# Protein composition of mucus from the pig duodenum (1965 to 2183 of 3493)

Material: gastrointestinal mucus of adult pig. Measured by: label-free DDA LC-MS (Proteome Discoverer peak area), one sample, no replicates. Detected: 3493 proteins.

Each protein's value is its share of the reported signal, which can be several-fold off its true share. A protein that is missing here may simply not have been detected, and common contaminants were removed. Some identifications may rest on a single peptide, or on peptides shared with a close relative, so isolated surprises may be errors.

| Rank | Gene | Accession | Protein name | Abundance (ppm) |
| --- | --- | --- | --- | --- |
| 1965 | TPRN | A0A286ZIT8 | Taperin | 29 |
| 1966 | NLN | F1SRN6 | Neurolysin, mitochondrial | 29 |
| 1967 | TBL2 | A0A286ZQL1 | Transducin beta like 2 | 29 |
| 1968 | ACAD11 | F1SNT1 | Acyl-CoA dehydrogenase family member 11 | 29 |
| 1969 | AGK | A0A5G2QX81 | Acylglycerol kinase | 29 |
| 1970 | FBXO6 | F1RF93 | Uncharacterized protein | 29 |
| 1971 | DKC1 | F1RZ24 | Uncharacterized protein | 28 |
| 1972 | CUTA | A0A287BCM2 | CutA divalent cation tolerance homolog | 28 |
| 1973 | ETF1 | F2Z505 | Eukaryotic peptide chain release factor subunit 1 isoform 1 | 28 |
| 1974 | MOGS | K7N7E7 | Mannosyl-oligosaccharide glucosidase | 28 |
| 1975 | RBP1 | A0A5G2QTV7 | Retinol binding protein 1 | 28 |
| 1976 | CTNNBL1 | I3LAX0 | DUF1716 domain-containing protein | 28 |
| 1977 | C1orf116 | A0A287AN31 | Chromosome 1 open reading frame 116 | 28 |
| 1978 | MTRES1 | A0A287BK29 | Mitochondrial transcription rescue factor 1 | 28 |
| 1979 | EEA1 | A0A5G2RJ76 | Early endosome antigen 1 | 28 |
| 1980 | SUN2 | A0A287AUL6 | Sad1 and UNC84 domain containing 2 | 28 |
| 1981 | AAMP | F1SRY9 | Angio associated migratory cell protein | 28 |
| 1982 | CDK5RAP3 | F1RWH6 | CDK5 regulatory subunit associated protein 3 | 28 |
| 1983 | A0A075B7H9 | A0A075B7H9 | Ig-like domain-containing protein | 28 |
| 1984 | TMX3 | A0A5G2Q8S4 | Thioredoxin related transmembrane protein 3 | 28 |
| 1985 | IGF2BP2 | K7GQW0 | Insulin like growth factor 2 mRNA binding protein 2 | 28 |
| 1986 | AP1M1 | A0A287AHA6 | AP-1 complex subunit mu-1 | 28 |
| 1987 | MTA1 | A0A5G2QVV5 | Metastasis associated 1 | 28 |
| 1988 | NEK7 | A0A287BE42 | NIMA related kinase 7 | 28 |
| 1989 | NDUFS4 | A0A287AMN2 | NADH:ubiquinone oxidoreductase subunit S4 | 28 |
| 1990 | ANKS1A | A0A5G2R7I5 | Ankyrin repeat and sterile alpha motif domain containing 1A | 27 |
| 1991 | GOLGB1 | F1SQ16 | Golgin B1 | 27 |
| 1992 | COPS3 | A0A286ZM16 | COP9 signalosome subunit 3 | 27 |
| 1993 | PRKCD | I3LR85 | Protein kinase C delta type | 27 |
| 1994 | PRRC1 | A0A5G2QQN8 | Proline rich coiled-coil 1 | 27 |
| 1995 | GLYR1 | I3LMN3 | Glyoxylate reductase 1 homolog | 27 |
| 1996 | ACOT9 | A0A480V3W7 | Acyl-CoA thioesterase 9 | 27 |
| 1997 | LOC100621639 | I3LK01 | IF rod domain-containing protein | 27 |
| 1998 | LOC100523670 | F1SGI4 | IF rod domain-containing protein | 27 |
| 1999 | UTRN | K9J6K2 | Utrophin | 27 |
| 2000 | USP15 | F1SKD5 | Ubiquitin carboxyl-terminal hydrolase | 27 |
| 2001 | CYBRD1 | I3LUD6 | Cytochrome b reductase 1 | 27 |
| 2002 | RAB5A | Q06AU6 | Ras-related protein Rab-5A | 27 |
| 2003 | XPO7 | I3LJC4 | Exportin 7 | 27 |
| 2004 | STAT2 | O02799 | Signal transducer and activator of transcription 2 | 27 |
| 2005 | PTCD3 | A0A5G2QXM1 | Pentatricopeptide repeat domain 3 | 27 |
| 2006 | MGAT4A | A0A287BE04 | Alpha-1,3-mannosyl-glycoprotein 4-beta-N-acetylglucosaminyltransferase A | 27 |
| 2007 | GFM2 | A0A5G2QIL5 | G elongation factor mitochondrial 2 | 27 |
| 2008 | ARFGEF2 | F1SBE8 | ADP ribosylation factor guanine nucleotide exchange factor 2 | 27 |
| 2009 | ACTR1A | A0A287A059 | Actin related protein 1A | 27 |
| 2010 | NDUFS6 | F1S031 | NADH dehydrogenase [ubiquinone] iron-sulfur protein 6, mitochondrial | 27 |
| 2011 | CCDC6 | F1RG04 | Coiled-coil domain containing 6 | 27 |
| 2012 | TRAPPC12 | I3L788 | Trafficking protein particle complex 12 | 27 |
| 2013 | FUBP3 | F1S0X8 | Far upstream element binding protein 3 | 27 |
| 2014 | CYP51A1 | O46420 | Lanosterol 14-alpha demethylase | 27 |
| 2015 | ACAD10 | I3LK34 | Acyl-CoA dehydrogenase family member 10 | 27 |
| 2016 | TEX264 | F1SIZ4 | Testis expressed 264, ER-phagy receptor | 27 |
| 2017 | ITGAE | A0A287AVP1 | Integrin subunit alpha E | 27 |
| 2018 | TMLHE | F1RZS1 | Trimethyllysine dioxygenase, mitochondrial isoform 1 | 27 |
| 2019 | ARHGAP27 | A0A287B2D9 | Rho GTPase activating protein 27 | 27 |
| 2020 | ARHGAP18 | A0A287AJ84 | Rho GTPase activating protein 18 | 27 |
| 2021 | SEC13 | A0A5G2QJI0 | SEC13 homolog, nuclear pore and COPII coat complex component | 27 |
| 2022 | RHOG | Q06AT6 | Rho-related GTP-binding protein RhoG | 27 |
| 2023 | WDR5 | A0A5G2RFW7 | WD repeat domain 5 | 27 |
| 2024 | RPL17-C18orf32 | I3LT81 | RPL17-C18orf32 readthrough | 27 |
| 2025 | YTHDF3 | A0A287B6U9 | YTH N6-methyladenosine RNA binding protein 3 | 27 |
| 2026 | SCP2 | A0A5G2QMJ3 | Uncharacterized protein | 27 |
| 2027 | JPT1 | A0A5G2R8S8 | Jupiter microtubule associated homolog 1 | 26 |
| 2028 | HPRT1 | Q45FY6 | Hypoxanthine-guanine phosphoribosyltransferase | 26 |
| 2029 | CMBL | A0A287A6V9 | Carboxymethylenebutenolidase homolog | 26 |
| 2030 | MYOF | F1SC82 | Myoferlin | 26 |
| 2031 | CPSF6 | A0A287AE56 | Cleavage and polyadenylation specific factor 6 | 26 |
| 2032 | CDC5L | F1RQS5 | Cell division cycle 5 like | 26 |
| 2033 | NCBP1 | A0A5G2QS54 | Nuclear cap binding protein subunit 1 | 26 |
| 2034 | LGALS3 | A0A5G2R7M4 | Galectin 3 | 26 |
| 2035 | AARSD1 | A0A287BF30 | Alanyl-tRNA editing protein Aarsd1 | 26 |
| 2036 | SSH3 | A0A287B639 | Slingshot protein phosphatase 3 | 26 |
| 2037 | BAG1 | A0A5G2R6S9 | BCL2 associated athanogene 1 | 26 |
| 2038 | UEVLD | F1SFX1 | UEV and lactate/malate dehyrogenase domains | 26 |
| 2039 | PDCD4 | A0A5G2R4R5 | Programmed cell death 4 | 26 |
| 2040 | GCLM | A0A287AA47 | Glutamate--cysteine ligase regulatory subunit | 26 |
| 2041 | RAB25 | A0A287BR95 | RAB25, member RAS oncogene family | 26 |
| 2042 | ZADH2 | A0A287A6F5 | Prostaglandin reductase 3 isoform 1 | 26 |
| 2043 | ABHD11 | F1RJM8 | Abhydrolase domain containing 11 | 26 |
| 2044 | PPID | F1RTY6 | Peptidylprolyl isomerase D | 26 |
| 2045 | CASP7 | A0A286ZKY7 | Caspase 7 | 25 |
| 2046 | CKAP5 | A0A287A4R9 | Cytoskeleton associated protein 5 | 25 |
| 2047 | CHMP4C | I3LG19 | Charged multivesicular body protein 4C | 25 |
| 2048 | SLC25A21 | A0A287BCR8 | Solute carrier family 25 member 21 | 25 |
| 2049 | MICOS13 | A1XQR7 | MICOS complex subunit MIC13 | 25 |
| 2050 | SCO1 | F1SS60 | SCO cytochrome c oxidase assembly protein 1 | 25 |
| 2051 | RTF2 | A0A2C9F3G9 | Replication termination factor 2 | 25 |
| 2052 | MRPL49 | A0A287A0K2 | Mitochondrial ribosomal protein L49 | 25 |
| 2053 | CLUH | A0A286ZPZ5 | Clustered mitochondria protein homolog | 25 |
| 2054 | OS9 | A0A287A8P0 | OS9 endoplasmic reticulum lectin | 25 |
| 2055 | COX7A2L | F1S4V0 | Cytochrome c oxidase subunit 7A2 like | 25 |
| 2056 | GLCE | F1SIU0 | Glucuronic acid epimerase | 25 |
| 2057 | EIF2S3 | I3LUM9 | Eukaryotic translation initiation factor 2 subunit 3 | 25 |
| 2058 | NCSTN | A0A286ZSI3 | Nicastrin | 25 |
| 2059 | KYNU | A0A5G2RD50 | Kynureninase | 25 |
| 2060 | TRAPPC4 | A0A286ZKY8 | Trafficking protein particle complex subunit | 25 |
| 2061 | CASP1 | A0A5G2QM38 | Caspase-1 | 25 |
| 2062 | S100A13 | K9J4R8 | Protein S100-A13 | 25 |
| 2063 | SEC63 | A0A287A4V9 | SEC63 homolog, protein translocation regulator | 25 |
| 2064 | HSD17B2 | A0A287BB42 | Estradiol 17-beta-dehydrogenase 2 | 25 |
| 2065 | PRKAR2A | A0A287AEK2 | cAMP-dependent protein kinase type II-alpha regulatory subunit | 25 |
| 2066 | EIF4G3 | A0A287AFR1 | Eukaryotic translation initiation factor 4 gamma 3 | 25 |
| 2067 | COL6A3 | A0A286ZVG7 | Collagen type VI alpha 3 chain | 25 |
| 2068 | COG6 | F1RS21 | Conserved oligomeric Golgi complex subunit 6 | 25 |
| 2069 | ATP6V1G1 | A0A287B7T5 | V-type proton ATPase subunit G | 25 |
| 2070 | MRPS23 | A0A5G2RMZ2 | Mitochondrial ribosomal protein S23 | 25 |
| 2071 | LY75 | I3L5Y3 | Uncharacterized protein | 25 |
| 2072 | MOCS3 | A5GFZ6 | Adenylyltransferase and sulfurtransferase MOCS3 | 25 |
| 2073 | CCDC115 | A0A480HPT0 | Coiled-coil domain containing 115 | 25 |
| 2074 | METAP2 | A0A287AD42 | Methionine aminopeptidase 2 | 24 |
| 2075 | SWAP70 | F1S6V0 | Switching B cell complex subunit SWAP70 | 24 |
| 2076 | IKZF3 | F1RX95 | IKAROS family zinc finger 3 | 24 |
| 2077 | IKZF2 | A0A287B8Y5 | IKAROS family zinc finger 2 | 24 |
| 2078 | IKZF1 | A0A286ZJN5 | IKAROS family zinc finger 1 | 24 |
| 2079 | PSPH | F1RIU1 | Phosphoserine phosphatase | 24 |
| 2080 | INCENP | A0A5G2RAN6 | Inner centromere protein | 24 |
| 2081 | OGFR | A0A287AST1 | Opioid growth factor receptor | 24 |
| 2082 | BCKDHA | F1RHA0 | 2-oxoisovalerate dehydrogenase subunit alpha | 24 |
| 2083 | RRP1B | I3L5I1 | Ribosomal RNA processing 1B | 24 |
| 2084 | ACP2 | A0A287A023 | Uncharacterized protein | 24 |
| 2085 | SPTLC1 | A0A5G2RJ17 | Serine palmitoyltransferase long chain base subunit 1 | 24 |
| 2086 | SMARCC2 | A0A286ZQW3 | SWI/SNF related, matrix associated, actin dependent regulator of chromatin subfamily c member 2 | 24 |
| 2087 | DCTN5 | A0A5G2R038 | Dynactin subunit 5 | 24 |
| 2088 | DPP7 | A0A5G2QK18 | Dipeptidyl peptidase 7 | 24 |
| 2089 | BLVRA | F1SSF5 | Biliverdin reductase A | 24 |
| 2090 | ECH1 | I3LJJ4 | Enoyl-CoA hydratase 1 | 24 |
| 2091 | NDUFB7 | F1SCH1 | NADH dehydrogenase ubiquinone 1 beta subcomplex subunit 7 | 24 |
| 2092 | SPINT1 | F1SST4 | Serine peptidase inhibitor, Kunitz type 1 | 24 |
| 2093 | DPP9 | A0A480KNR9 | Dipeptidyl peptidase 9 | 24 |
| 2094 | NHSL1 | A0A287BCF6 | NHS like 1 | 24 |
| 2095 | LMAN1 | F1SMS8 | Lectin, mannose binding 1 | 24 |
| 2096 | TMEM238 | A0A287BCQ2 | Transmembrane protein 238 | 24 |
| 2097 | CLCA4 | F1S4D0 | Chloride channel accessory 4 | 24 |
| 2098 | NCEH1 | A0A287A310 | Neutral cholesterol ester hydrolase 1 isoform b | 23 |
| 2099 | NUP205 | A0A287BLR4 | Nucleoporin 205 | 23 |
| 2100 | PRKG2 | F1RVC8 | cGMP-dependent protein kinase | 23 |
| 2101 | ELMO2 | A0A286ZKS3 | Engulfment and cell motility 2 | 23 |
| 2102 | PPM1G | A0A5G2QCX4 | Protein phosphatase, Mg2+/Mn2+ dependent 1G | 23 |
| 2103 | PUF60 | A0A287BBR9 | Poly(U) binding splicing factor 60 | 23 |
| 2104 | TMEM214 | A0A5G2QKL8 | Transmembrane protein 214 | 23 |
| 2105 | CYCS | P62895 | Cytochrome c | 23 |
| 2106 | A0A5G2QCF0 | A0A5G2QCF0 | Trans-Golgi network integral membrane protein 2 | 23 |
| 2107 | VMP1 | A0A5G2R8E0 | Vacuole membrane protein 1 | 23 |
| 2108 | AARS2 | A0A5G2QS62 | Alanyl-tRNA synthetase 2, mitochondrial | 23 |
| 2109 | DNAJC13 | A0A5G2QLH8 | DnaJ heat shock protein family (Hsp40) member C13 | 23 |
| 2110 | CCDC93 | A0A5G2R689 | Coiled-coil domain containing 93 | 23 |
| 2111 | ELMO3 | A0A5G2QVJ7 | Engulfment and cell motility 3 | 23 |
| 2112 | GOT1 | P00503 | Aspartate aminotransferase, cytoplasmic | 23 |
| 2113 | ALG12 | F1RXR3 | Mannosyltransferase | 23 |
| 2114 | TXNDC12 | A0A481A893 | Thioredoxin domain containing 12 | 23 |
| 2115 | ATP5MD | F1RFD4 | ATP synthase membrane subunit DAPIT | 23 |
| 2116 | LAGE3 | A0A287A7E4 | Uncharacterized protein | 23 |
| 2117 | RIPK3 | F1SGQ6 | Receptor-interacting serine/threonine kinase 3 | 23 |
| 2118 | PARVA | A0A5G2QCR7 | Parvin alpha | 23 |
| 2119 | RIPK1 | F1RWY6 | Receptor interacting serine/threonine kinase 1 | 23 |
| 2120 | MAP2K1 | A0A287BK75 | Dual specificity mitogen-activated protein kinase kinase 1 | 23 |
| 2121 | PRSS55 | A0A287BBB0 | Serine protease 55 | 23 |
| 2122 | PCCA | A0A287BRL7 | Propionyl-CoA carboxylase alpha chain, mitochondrial | 23 |
| 2123 | FETUB | F1SFI6 | Fetuin B | 23 |
| 2124 | DDX18 | I3L7B7 | RNA helicase | 23 |
| 2125 | TMEM70 | I3LPM1 | Transmembrane protein 70 | 23 |
| 2126 | CKM | A0A5G2QZN6 | Creatine kinase M-type | 22 |
| 2127 | TIMM17B | I3LVJ9 | Mitochondrial import inner membrane translocase subunit TIM17 | 22 |
| 2128 | GZMA | F1SLN5 | Granzyme A | 22 |
| 2129 | RNF40 | A0A5G2QIE3 | Ring finger protein 40 | 22 |
| 2130 | ZZEF1 | A0A287B0L4 | Zinc finger ZZ-type and EF-hand domain containing 1 | 22 |
| 2131 | ENPEP | Q95334 | Glutamyl aminopeptidase | 22 |
| 2132 | EIF6 | I3L8I5 | Eukaryotic translation initiation factor 6 | 22 |
| 2133 | STK10 | A0A5G2Q7M0 | Serine/threonine kinase 10 | 22 |
| 2134 | NCLN | A0A481CWD2 | Nicalin | 22 |
| 2135 | PAFAH1B3 | F1RGI2 | Platelet activating factor acetylhydrolase 1b catalytic subunit 3 | 22 |
| 2136 | ATP5PF | P13618 | ATP synthase peripheral stalk subunit F6, mitochondrial | 22 |
| 2137 | SBDS | F1RJJ3 | Ribosome maturation protein SBDS | 22 |
| 2138 | FAH | F1RIF3 | Fumarylacetoacetase | 22 |
| 2139 | AKAP9 | A0A287A579 | A-kinase anchoring protein 9 | 22 |
| 2140 | ZFYVE19 | F1SST2 | Zinc finger FYVE-type containing 19 | 22 |
| 2141 | CFAP20 | F2Z513 | Cilia-and flagella-associated protein 20 | 22 |
| 2142 | C9 | A0A287BH90 | MACPF domain-containing protein | 22 |
| 2143 | ABCB6 | F1SR85 | ATP binding cassette subfamily B member 6 (Langereis blood group) | 22 |
| 2144 | OSGEP | A0A5G2QKY3 | O-sialoglycoprotein endopeptidase | 22 |
| 2145 | FGD3 | A0A5G2RLM1 | FYVE, RhoGEF and PH domain containing 3 | 22 |
| 2146 | DOCK5 | F1RJU3 | Dedicator of cytokinesis 5 | 22 |
| 2147 | ERLEC1 | A0A287ARF1 | Endoplasmic reticulum lectin 1 | 22 |
| 2148 | Gne | Q30E20 | Bifunctional UDP-N-acetylglucosamine 2-epimerase/N-acetylmannosamine kinase isoform X1 | 22 |
| 2149 | DDX56 | A0A5G2QFI6 | Uncharacterized protein | 22 |
| 2150 | LOC100526209 | A0A287BLT2 | Uncharacterized protein | 22 |
| 2151 | DRG1 | F1RPB7 | Developmentally-regulated GTP-binding protein 1 | 22 |
| 2152 | PTPN2 | A0A287BNZ9 | Tyrosine-protein phosphatase non-receptor type | 22 |
| 2153 | IFI35 | I3LGI4 | Interferon induced protein 35 | 22 |
| 2154 | FCGRT | A0A287B9U2 | Fc fragment of IgG receptor and transporter | 22 |
| 2155 | MBD4 | A0A286ZM14 | Methyl-CpG-binding domain protein 4 | 22 |
| 2156 | SAMM50 | A0A5G2QSG1 | SAMM50 sorting and assembly machinery component | 22 |
| 2157 | DNAJC6 | A0A287AJK8 | DnaJ heat shock protein family (Hsp40) member C6 | 22 |
| 2158 | LAMB1 | A0A5G2QKZ6 | Laminin subunit beta 1 | 22 |
| 2159 | UBTF | A0A286ZVU7 | Upstream binding transcription factor | 22 |
| 2160 | C1GALT1 | A0A286ZJT7 | Glycoprotein-N-acetylgalactosamine 3-beta-galactosyltransferase 1 | 22 |
| 2161 | CD44 | A0A5G2QN76 | CD44 molecule (Indian blood group) | 22 |
| 2162 | NOP10 | A0A287B5Z8 | NOP10 ribonucleoprotein | 22 |
| 2163 | PSMB8 | A5D9J4 | Proteasome subunit beta | 21 |
| 2164 | VPS13A | A0A5G2QRA3 | Vacuolar protein sorting 13 homolog A | 21 |
| 2165 | CDKN2AIP | F1RT10 | CDKN2A interacting protein | 21 |
| 2166 | HDHD3 | A0A287A5Y1 | Haloacid dehalogenase like hydrolase domain containing 3 | 21 |
| 2167 | CCDC47 | I3LAE8 | Coiled-coil domain containing 47 | 21 |
| 2168 | PAPOLA | A0A287ABK2 | Poly(A) polymerase | 21 |
| 2169 | THYN1 | A0A5G2RAH1 | Thymocyte nuclear protein 1 | 21 |
| 2170 | LMAN2 | F1S3D5 | Lectin, mannose binding 2 | 21 |
| 2171 | CFI | K7GPW1 | Uncharacterized protein | 21 |
| 2172 | NAT10 | F1SGS7 | RNA cytidine acetyltransferase | 21 |
| 2173 | ESRP2 | A0A287A4D0 | Epithelial splicing regulatory protein 2 | 21 |
| 2174 | ESRP1 | A0A5G2R387 | Epithelial splicing regulatory protein 1 | 21 |
| 2175 | GBF1 | F1S8S9 | Golgi brefeldin A resistant guanine nucleotide exchange factor 1 | 21 |
| 2176 | XPO5 | F1RRJ4 | Exportin 5 | 21 |
| 2177 | PGLS | A0A287B5V9 | 6-phosphogluconolactonase | 21 |
| 2178 | FERMT3 | F1RQ01 | Fermitin family member 3 | 21 |
| 2179 | KIAA1217 | A0A287AUR1 | KIAA1217 | 21 |
| 2180 | ACOT13 | F1RUE0 | Acyl-CoA thioesterase 13 | 21 |
| 2181 | ANKMY2 | F1SEJ0 | Ankyrin repeat and MYND domain containing 2 | 21 |
| 2182 | C4H8orf33 | A0A5G2QAQ2 | Uncharacterized protein | 21 |
| 2183 | HPCAL1 | Q06AT0 | Hippocalcin-like protein 1 | 21 |